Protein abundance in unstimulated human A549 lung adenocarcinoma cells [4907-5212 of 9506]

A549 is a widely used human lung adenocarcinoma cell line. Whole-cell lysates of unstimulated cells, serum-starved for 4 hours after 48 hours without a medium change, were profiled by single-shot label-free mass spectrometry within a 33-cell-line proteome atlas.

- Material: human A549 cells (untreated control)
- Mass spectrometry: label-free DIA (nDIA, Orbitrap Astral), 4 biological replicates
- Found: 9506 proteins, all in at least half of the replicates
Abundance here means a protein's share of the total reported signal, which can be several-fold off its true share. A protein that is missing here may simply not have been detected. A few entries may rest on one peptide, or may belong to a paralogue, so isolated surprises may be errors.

gene name,protein,share (ppm)
ZNF732,Zinc finger protein 732,18
CLDND1,Claudin domain-containing protein 1,18
CHCHD4,Mitochondrial intermembrane space import and assembly protein 40,18
SETD2,Histone-lysine N-methyltransferase SETD2,17
ASS1,Argininosuccinate synthase,17
CTH,Cystathionine gamma-lyase,17
TMEM259,Membralin,17
ZNF280C,Zinc finger protein 280C,17
KLHDC8A,Kelch domain-containing protein 8A,17
NGEF,Ephexin-1,17
TUT7,Terminal uridylyltransferase 7,17
ISCU,Iron-sulfur cluster assembly enzyme ISCU,17
RBM15B,Putative RNA-binding protein 15B,17
MPDZ,Multiple PDZ domain protein,17
INTS12,Integrator complex subunit 12,17
PPIC,Peptidyl-prolyl cis-trans isomerase C,17
LRRC41,Leucine-rich repeat-containing protein 41,17
MYLK,"Myosin light chain kinase, smooth muscle",17
TJP2,Tight junction protein 2,17
RDH10,Retinol dehydrogenase 10,17
MICALL1,MICAL-like protein 1,17
DPH2,2-(3-amino-3-carboxypropyl)histidine synthase subunit 2,17
FARS2,"Phenylalanine--tRNA ligase, mitochondrial",17
EPB41,Protein 4.1,17
FAM20B,Glycosaminoglycan xylosylkinase,17
GTPBP1,GTP-binding protein 1,17
MAX,Protein max,17
PTDSS2,Phosphatidylserine synthase 2,17
AGFG2,Arf-GAP domain and FG repeat-containing protein 2,17
TOR4A,Torsin-4A,17
STX10,Syntaxin-10,17
LGALSL,Galectin-related protein,17
PMS1,PMS1 protein homolog 1,17
MICU2,"Calcium uptake protein 2, mitochondrial",17
OPTN,Optineurin,17
EPS8,Epidermal growth factor receptor kinase substrate 8,17
NIPBL,Nipped-B-like protein,17
CCDC97,Coiled-coil domain-containing protein 97,17
PITPNM1,Membrane-associated phosphatidylinositol transfer protein 1,17
RPS6KA1,Ribosomal protein S6 kinase alpha-1,17
SUPT7L,STAGA complex 65 subunit gamma,17
HEATR6,HEAT repeat-containing protein 6,17
ACOX3,Peroxisomal acyl-coenzyme A oxidase 3,17
TMEM50A,Transmembrane protein 50A,17
COX8A,"Cytochrome c oxidase subunit 8A, mitochondrial",17
TTC5,Tetratricopeptide repeat protein 5,17
C2orf49,Ashwin,17
EP400,E1A-binding protein p400,17
IMPA2,Inositol monophosphatase 2,17
FAS,Tumor necrosis factor receptor superfamily member 6,17
CNOT6,CCR4-NOT transcription complex subunit 6,17
BUD13,BUD13 homolog,17
CAMSAP1,Calmodulin-regulated spectrin-associated protein 1,17
WNK3,Serine/threonine-protein kinase WNK3,17
CTCF,Transcriptional repressor CTCF,17
MTR,Methionine synthase,17
KTI12,Protein KTI12 homolog,17
G6PC3,Glucose-6-phosphatase 3,17
CLCN7,H(+)/Cl(-) exchange transporter 7,17
RERE,Arginine-glutamic acid dipeptide repeats protein,17
TRIM56,E3 ubiquitin-protein ligase TRIM56,17
BRD7,Bromodomain-containing protein 7,17
ZNF608,Zinc finger protein 608,17
TMEM51,Transmembrane protein 51,17
SPEN,Msx2-interacting protein,17
MBD3,Methyl-CpG-binding domain protein 3,17
MTFMT,"Methionyl-tRNA formyltransferase, mitochondrial",17
PHKA2,"Phosphorylase b kinase regulatory subunit alpha, liver isoform",17
TMUB1,Transmembrane and ubiquitin-like domain-containing protein 1,17
VPS13D,Intermembrane lipid transfer protein VPS13D,17
HINT3,Adenosine 5'-monophosphoramidase HINT3,17
TNIP1,TNFAIP3-interacting protein 1,17
ERVK3-1,Endogenous retrovirus group K3 member 1,17
MAEA,E3 ubiquitin-protein transferase MAEA,17
FYTTD1,UAP56-interacting factor,17
ZNF431,Zinc finger protein 431,17
TENT4B,Terminal nucleotidyltransferase 4B,17
DPCD,Protein DPCD,17
B4GALT4,"Beta-1,4-galactosyltransferase 4",17
CRELD2,Protein disulfide isomerase CRELD2,17
PHKA1,"Phosphorylase b kinase regulatory subunit alpha, skeletal muscle isoform",17
BCAR1,Breast cancer anti-estrogen resistance protein 1,17
CEP55,Centrosomal protein of 55 kDa,17
NOL8,Nucleolar protein 8,17
TRAPPC13,Trafficking protein particle complex subunit 13,17
MED16,Mediator of RNA polymerase II transcription subunit 16,17
GCFC2,Intron Large complex component GCFC2,17
UNC93B1,Protein unc-93 homolog B1,17
DHX40,Probable ATP-dependent RNA helicase DHX40,17
MFGE8,Lactadherin,17
PLEKHG3,Pleckstrin homology domain-containing family G member 3,17
NCK2,Cytoplasmic protein NCK2,17
GTF2H4,General transcription factor IIH subunit 4,17
HPS6,BLOC-2 complex member HPS6,17
UNK,RING finger protein unkempt homolog,17
METTL2B,tRNA N(3)-cytidine methyltransferase METTL2B,17
ERCC3,General transcription and DNA repair factor IIH helicase/translocase subunit XPB,17
POLR1F,DNA-directed RNA polymerase I subunit RPA43,17
PML,Protein PML,17
TARBP2,RISC-loading complex subunit TARBP2,17
PIGU,GPI-anchor transamidase component PIGU,17
PXDNL,Probable oxidoreductase PXDNL,17
PPP1R21,Protein phosphatase 1 regulatory subunit 21,17
SIRT1,NAD-dependent protein deacetylase sirtuin-1,17
HOMER3,Homer protein homolog 3,17
FSAF1,40S small subunit processome assembly factor 1,17
COG1,Conserved oligomeric Golgi complex subunit 1,17
DGKA,Diacylglycerol kinase alpha,17
WDR6,tRNA (34-2'-O)-methyltransferase regulator WDR6,17
SNUPN,Snurportin-1,17
RNF185,E3 ubiquitin-protein ligase RNF185,17
PEX13,Peroxisomal membrane protein PEX13,16
MAP3K4,Mitogen-activated protein kinase kinase kinase 4,16
RANBP10,Ran-binding protein 10,16
USH1C,Harmonin,16
PRKD2,Serine/threonine-protein kinase D2,16
STAT2,Signal transducer and activator of transcription 2,16
PIP4P1,"Type 1 phosphatidylinositol 4,5-bisphosphate 4-phosphatase",16
PDK3,"[Pyruvate dehydrogenase (acetyl-transferring)] kinase isozyme 3, mitochondrial",16
ZNF579,Zinc finger protein 579,16
PRKCD,Protein kinase C delta type,16
ANTXR1,Anthrax toxin receptor 1,16
TIPIN,TIMELESS-interacting protein,16
YJU2,Splicing factor YJU2,16
NDUFAF5,"Arginine-hydroxylase NDUFAF5, mitochondrial",16
PON3,Serum paraoxonase/lactonase 3,16
ZNF687,Zinc finger protein 687,16
SYF2,Pre-mRNA-splicing factor SYF2,16
PLEKHA6,Pleckstrin homology domain-containing family A member 6,16
ATP2C1,Calcium-transporting ATPase type 2C member 1,16
RNF123,E3 ubiquitin-protein ligase RNF123,16
ARHGAP26,Rho GTPase-activating protein 26,16
DNAJB14,DnaJ homolog subfamily B member 14,16
CACNA2D2,Voltage-dependent calcium channel subunit alpha-2/delta-2,16
REPIN1,DNA-binding protein REPIN1,16
GULP1,PTB domain-containing engulfment adapter protein 1,16
UCKL1,Uridine-cytidine kinase-like 1,16
DDA1,DET1- and DDB1-associated protein 1,16
DAPK3,Death-associated protein kinase 3,16
BRD2,Bromodomain-containing protein 2,16
ATXN3,Ataxin-3,16
PCBD2,Pterin-4-alpha-carbinolamine dehydratase 2,16
RPP25L,Ribonuclease P protein subunit p25-like protein,16
SRCAP,Helicase SRCAP,16
LAMTOR2,Ragulator complex protein LAMTOR2,16
TRABD,TraB domain-containing protein,16
TAOK2,Serine/threonine-protein kinase TAO2,16
RAB11FIP5,Rab11 family-interacting protein 5,16
TRAPPC8,Trafficking protein particle complex subunit 8,16
HAUS5,HAUS augmin-like complex subunit 5,16
MAN1B1,"Endoplasmic reticulum mannosyl-oligosaccharide 1,2-alpha-mannosidase",16
FAM168A,Protein FAM168A,16
CEP43,Centrosomal protein 43,16
KIRREL1,Kin of IRRE-like protein 1,16
CD276,CD276 antigen,16
MAP4K5,Mitogen-activated protein kinase kinase kinase kinase 5,16
HAUS8,HAUS augmin-like complex subunit 8,16
ZCRB1,Zinc finger CCHC-type and RNA-binding motif-containing protein 1,16
ATP11C,Phospholipid-transporting ATPase IG,16
LOXL2,Lysyl oxidase homolog 2,16
KSR1,Kinase suppressor of Ras 1,16
SLC39A11,Zinc transporter ZIP11,16
RALGAPB,Ral GTPase-activating protein subunit beta,16
KCT2,Keratinocyte-associated transmembrane protein 2,16
CDCA5,Sororin,16
ABCG2,Broad substrate specificity ATP-binding cassette transporter ABCG2,16
EPCAM,Epithelial cell adhesion molecule,16
PTK7,Inactive tyrosine-protein kinase 7,16
REL,Proto-oncogene c-Rel,16
CFAP298,Cilia- and flagella-associated protein 298,16
QPCTL,Glutaminyl-peptide cyclotransferase-like protein,16
SAMD4B,Protein Smaug homolog 2,16
PPP1R11,E3 ubiquitin-protein ligase PPP1R11,16
COX14,Cytochrome c oxidase assembly protein COX14,16
ELOVL1,Very long chain fatty acid elongase 1,16
PNMA2,Paraneoplastic antigen Ma2,16
RNF170,E3 ubiquitin-protein ligase RNF170,16
BRD1,Bromodomain-containing protein 1,16
CNNM4,Metal transporter CNNM4,16
PUS10,tRNA pseudouridine synthase Pus10,16
DNAJC1,DnaJ homolog subfamily C member 1,16
NDUFC1,"NADH dehydrogenase [ubiquinone] 1 subunit C1, mitochondrial",16
TMEM164,Transmembrane protein 164,16
SELENOI,Ethanolaminephosphotransferase 1,16
USP25,Ubiquitin carboxyl-terminal hydrolase 25,16
SPNS1,Protein spinster homolog 1,16
PTPMT1,Phosphatidylglycerophosphatase and protein-tyrosine phosphatase 1,16
CRIPT,Cysteine-rich PDZ-binding protein,16
LGMN,Legumain,16
NCOR1,Nuclear receptor corepressor 1,16
INTS2,Integrator complex subunit 2,16
TANGO6,Transport and Golgi organization protein 6 homolog,16
TBC1D22A,TBC1 domain family member 22A,16
PDE1A,"Dual specificity calcium/calmodulin-dependent 3',5'-cyclic nucleotide phosphodiesterase 1A",16
TMEM209,Transmembrane protein 209,16
SMAD4,Mothers against decapentaplegic homolog 4,16
PPOX,Protoporphyrinogen oxidase,16
UBB/UBC,Polyubiquitin-B,16
PTPRA,Receptor-type tyrosine-protein phosphatase alpha,16
APOBEC3B,DNA dC->dU-editing enzyme APOBEC-3B,16
RMC1,Regulator of MON1-CCZ1 complex,16
JUNB,Transcription factor JunB,16
MTERF4,"Transcription termination factor 4, mitochondrial",16
POGLUT3,Protein O-glucosyltransferase 3,16
NDE1,Nuclear distribution protein nudE homolog 1,16
ECT2,Protein ECT2,16
KEAP1,Kelch-like ECH-associated protein 1,16
AGMAT,"Guanidino acid hydrolase, mitochondrial",16
CHRNE,Acetylcholine receptor subunit epsilon,16
ALG11,"GDP-Man:Man(3)GlcNAc(2)-PP-Dol alpha-1,2-mannosyltransferase",16
GTF2A2,Transcription initiation factor IIA subunit 2,16
TXNDC15,Thioredoxin domain-containing protein 15,16
IFT81,Intraflagellar transport protein 81 homolog,16
CAMSAP2,Calmodulin-regulated spectrin-associated protein 2,16
ERF,ETS domain-containing transcription factor ERF,16
RPS4Y1,"Small ribosomal subunit protein eS4, Y isoform 1",16
EPHX2,Bifunctional epoxide hydrolase 2,16
SLC25A40,Mitochondrial glutathione transporter SLC25A40,16
TRAF6,TNF receptor-associated factor 6,16
INPP1,Inositol polyphosphate 1-phosphatase,16
ZNF675,Zinc finger protein 675,16
MPC2,Mitochondrial pyruvate carrier 2,16
STX16,Syntaxin-16,16
UBP1,Upstream-binding protein 1,16
MTERF3,"Transcription termination factor 3, mitochondrial",16
SMG9,Nonsense-mediated mRNA decay factor SMG9,16
MT-ND3,NADH-ubiquinone oxidoreductase chain 3,16
NSMCE4A,Non-structural maintenance of chromosomes element 4 homolog A,16
VARS2,"Valine--tRNA ligase, mitochondrial",16
FIBP,Acidic fibroblast growth factor intracellular-binding protein,16
PLEKHA1,Pleckstrin homology domain-containing family A member 1,16
STARD3NL,STARD3 N-terminal-like protein,16
BIRC2,Baculoviral IAP repeat-containing protein 2,16
ARHGEF28,Rho guanine nucleotide exchange factor 28,16
NVL,Nuclear valosin-containing protein-like,16
MED29,Mediator of RNA polymerase II transcription subunit 29,16
CELF2,CUGBP Elav-like family member 2,16
BAG1,BAG family molecular chaperone regulator 1,16
GSTCD,Glutathione S-transferase C-terminal domain-containing protein,16
DTX3L,E3 ubiquitin-protein ligase DTX3L,16
CAV2,Caveolin-2,16
RHOF,Rho-related GTP-binding protein RhoF,16
NDUFB7,NADH dehydrogenase [ubiquinone] 1 beta subcomplex subunit 7,16
DHX35,Probable ATP-dependent RNA helicase DHX35,16
TEFM,"Transcription elongation factor, mitochondrial",16
DMAC2,Distal membrane-arm assembly complex protein 2,16
SNX18,Sorting nexin-18,16
DSG3,Desmoglein-3,16
TNFRSF12A,Tumor necrosis factor receptor superfamily member 12A,16
SIL1,Nucleotide exchange factor SIL1,16
MAEL,Protein maelstrom homolog,16
TSC2,Tuberin,16
ANKS1A,Ankyrin repeat and SAM domain-containing protein 1A,16
NAA16,"N-alpha-acetyltransferase 16, NatA auxiliary subunit",16
OXR1,Oxidation resistance protein 1,16
MAPK8,Mitogen-activated protein kinase 8,16
RNGTT,mRNA-capping enzyme,16
SYVN1,E3 ubiquitin-protein ligase synoviolin,16
GID8,Glucose-induced degradation protein 8 homolog,16
MIOS,GATOR2 complex protein MIOS,16
CHAF1A,Chromatin assembly factor 1 subunit A,16
AGAP3,"Arf-GAP with GTPase, ANK repeat and PH domain-containing protein 3",16
TAF9B,Transcription initiation factor TFIID subunit 9B,16
WDR13,WD repeat-containing protein 13,16
XPO6,Exportin-6,16
HSD17B7,3-keto-steroid reductase/17-beta-hydroxysteroid dehydrogenase 7,16
LENG8,Leukocyte receptor cluster member 8,15
ZMYM2,Zinc finger MYM-type protein 2,15
OPLAH,5-oxoprolinase,15
ZBTB8OS,Protein archease,15
CCNYL1,Cyclin-Y-like protein 1,15
ELP4,Elongator complex protein 4,15
PARP2,Poly [ADP-ribose] polymerase 2,15
TOP3B,DNA topoisomerase 3-beta-1,15
HSPB8,Heat shock protein beta-8,15
MARK3,MAP/microtubule affinity-regulating kinase 3,15
GEMIN2,Gem-associated protein 2,15
CNTNAP3,Contactin-associated protein-like 3,15
TBC1D8B,TBC1 domain family member 8B,15
MYO19,Unconventional myosin-XIX,15
APAF1,Apoptotic protease-activating factor 1,15
WAPL,Wings apart-like protein homolog,15
MYO9B,Unconventional myosin-IXb,15
EAPP,E2F-associated phosphoprotein,15
SETD1A,Histone-lysine N-methyltransferase SETD1A,15
MGA,MAX gene-associated protein,15
ISG15,Ubiquitin-like protein ISG15,15
TSEN2,tRNA-splicing endonuclease subunit Sen2,15
NBEAL1,Neurobeachin-like protein 1,15
PMM1,Phosphomannomutase 1,15
YPEL5,Protein yippee-like 5,15
PRKAA2,5'-AMP-activated protein kinase catalytic subunit alpha-2,15
SARM1,NAD(+) hydrolase SARM1,15
ATG101,Autophagy-related protein 101,15
EML1,Echinoderm microtubule-associated protein-like 1,15
PPP1R2,Protein phosphatase inhibitor 2,15
FRMD8,FERM domain-containing protein 8,15
FAM169A,Soluble lamin-associated protein of 75 kDa,15
MPP1,55 kDa erythrocyte membrane protein,15
MKRN2,E3 ubiquitin-protein ligase makorin-2,15
TSPYL5,Testis-specific Y-encoded-like protein 5,15
TYW5,tRNA wybutosine-synthesizing protein 5,15
MSMO1,Methylsterol monooxygenase 1,15
LONRF3,LON peptidase N-terminal domain and RING finger protein 3,15
GPN3,GPN-loop GTPase 3,15
WLS,Protein wntless homolog,15